== HASNA-I (Os09g0521500), Oryza sativa [Q0J094] ==

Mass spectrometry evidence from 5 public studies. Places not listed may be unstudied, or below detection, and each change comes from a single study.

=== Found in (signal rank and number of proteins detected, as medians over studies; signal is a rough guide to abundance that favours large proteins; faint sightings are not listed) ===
  seed — no. 1200 of 6000 (1 study)
  leaf — no. 2600 of 7700 (4 studies, 1900 to 4000)
  seedling — no. 2400 of 4200 (1 study)

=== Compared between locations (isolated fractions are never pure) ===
  seed vs leaf [Oryza sativa]: 2.6x higher (n=3)